== LHCB3 (Chlorophyll a-b binding protein 3, chloroplastic), Arabidopsis thaliana ==

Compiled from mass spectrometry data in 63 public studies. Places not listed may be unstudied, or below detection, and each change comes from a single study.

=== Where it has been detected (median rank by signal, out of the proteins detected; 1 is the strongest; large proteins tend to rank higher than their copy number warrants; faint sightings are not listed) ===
leaf  no. 85 of 2600 (13 studies, middle half 56 to 310)
shoot  no. 130 of 4100 (6 studies, 64 to 650)
seedling  no. 170 of 3300 (17 studies, middle half 98 to 710)
rosette  no. 210 of 2700 (4 studies, 63 to 570)
seedling (Arabidopsis thaliana with Actinacidiphila cocklensis)  no. 270 of 2400 (1 study)
seedling (Arabidopsis thaliana with Actinacidiphila bryophytorum)  no. 290 of 2400 (1 study)
whole plant  no. 470 of 4800 (4 studies, 81 to 1700)
leaf epidermis  no. 910 of 3700 (1 study)
leaf epidermis (Arabidopsis thaliana with Fusarium graminearum)  no. 1000 of 3600 (1 study)
mature pollen  no. 1200 of 3700 (1 study)
root  no. 2900 of 4800 (3 studies, 540 to 4300)
seed  no. 5100 of 7800 (1 study)

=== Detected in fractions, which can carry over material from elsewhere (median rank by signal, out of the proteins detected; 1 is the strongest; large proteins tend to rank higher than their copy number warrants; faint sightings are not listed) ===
shoot, thylakoids  no. 45 of 2600 (1 study)
leaf, thylakoid membranes  no. 32 of 1100 (3 studies, 14 to 85)
leaf, thylakoid BN-PAGE band 2  no. 44 of 440 (1 study)
thylakoid, grana  no. 57 of 240 (1 study)
leaf, chloroplasts  no. 180 of 1400 (1 study)
inflorescence, nuclei-enriched extract  no. 290 of 3200 (1 study)
leaf, cell wall  no. 260 of 2300 (1 study)
leaf, membranes  no. 340 of 2000 (2 studies, 9 to 670)
root, plasma membrane  no. 940 of 4800 (1 study)

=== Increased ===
leaves of 5-week-old Arabidopsis thaliana Col-0 plants | 8 h high light vs normal light | 1.8-fold (n=4)
whole seedlings of Arabidopsis thaliana Col-0 grown 3 days in the dark | 24 h white light vs 0 h (etiolated) | 5.5-fold (n=3)
whole seedlings of Arabidopsis thaliana Col-0 grown 3 days in the dark | 48 h white light vs 0 h (etiolated) | 9.4-fold (n=3)
whole seedlings of Arabidopsis thaliana Col-0 grown 3 days in the dark | 72 h white light vs 0 h (etiolated) | 16-fold (n=3)
whole seedlings of Arabidopsis thaliana Col-0 grown 3 days in the dark | 96 h white light vs 0 h (etiolated) | 18-fold (n=3)
Arabidopsis thaliana cell suspension cultures | light-grown vs dark-grown | 12-fold (n=4)

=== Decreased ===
rosette leaves of hydroponically grown Arabidopsis thaliana Col-0 plants | iron deficiency vs control | 2.1-fold (n=4)
rosette leaves of hydroponically grown Arabidopsis thaliana Col-0 plants | simultaneous copper and iron deficiency vs control | 1.7-fold (n=4)
rosette leaves of 7-week-old Arabidopsis thaliana Col-0 plants grown in short days | gnat7 knockout vs wild type | 1.5-fold (n=4)
seedlings of Arabidopsis thaliana Col-0 | clpc1 mutant vs wild type | 1.8-fold (n=3)
seedlings of Arabidopsis thaliana Col-0 | gun1-101 clpc1 double mutant (20 days) vs wild type (11 days) | 4.2-fold (n=3)
3-day-old Arabidopsis thaliana seedlings | bpg2-2 mutant vs wild type | 1.8-fold (n=3)
3-day-old Arabidopsis thaliana seedlings | bpg2 mutant with heterozygous uS10c deletion vs wild type | 5.1-fold (n=3)
axenic Arabidopsis thaliana seedlings grown in vitro for 24 days | chs5 mutant vs Col-0 wild type, both mock-inoculated | 1.6-fold (n=3)
rof1 rof2 double mutant Arabidopsis thaliana seedlings vs wild-type Arabidopsis thaliana seedlings | rof1 rof2 double mutant vs wild type, both at 22 °C | 8.6-fold (n=3)
6-day-old Arabidopsis thaliana Col-0 seedlings | lincomycin vs untreated, in Col-0 | 450-fold (n=3)
whole Arabidopsis thaliana plants | var1-1 mutant vs wild type, under cold stress at 12 °C | 63-fold (n=3)
shoots of 14-day-old Arabidopsis thaliana seedlings grown on MS Gelzan plates | proUBQ10::sfGFP-MfnG (OMY-producing) vs wild type | 1.6-fold (n=3)
Arabidopsis thaliana Col-0 plants | nitrogen starvation vs control with nitrogen | 2.3-fold (n=4)
Arabidopsis thaliana plants | carbon starvation vs control with carbon, in atg5 knockout | 1.6-fold (n=4)
Arabidopsis thaliana plants | carbon starvation vs control with carbon, in atg7 knockout | 6.2-fold (n=4)
Arabidopsis thaliana plants | carbon starvation vs control with carbon, in atg8 nine-gene mutant | 3.2-fold (n=4)

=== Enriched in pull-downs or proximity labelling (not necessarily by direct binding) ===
GFP-trap pull-downs from rosette leaves of Arabidopsis thaliana 6 h after Pf0-1 avrRps4 infiltration | YFP-PAD4 pull-down vs YFP alone | 3.8-fold (n=4)
GFP-trap pull-downs from rosette leaves of Arabidopsis thaliana 6 h after Pf0-1 avrRps4 infiltration | SAG101-YFP pull-down vs YFP alone | 2.1-fold (n=4)
streptavidin pull-downs from biotin-treated 7-day-old Arabidopsis thaliana seedlings | GBPL3-TurboID-3HA pull-down vs wild-type control pull-down | quantified only in GBPL3 bait (n=2)
anti-GFP pull-downs from three-week-old Arabidopsis thaliana plants | SWP73B-YFP pull-down vs YFP-only control | 2.1-fold (n=6)
anti-GFP pull-downs from three-week-old Arabidopsis thaliana plants | SWP73A-YFP pull-down vs YFP-only control | 2.2-fold (n=6)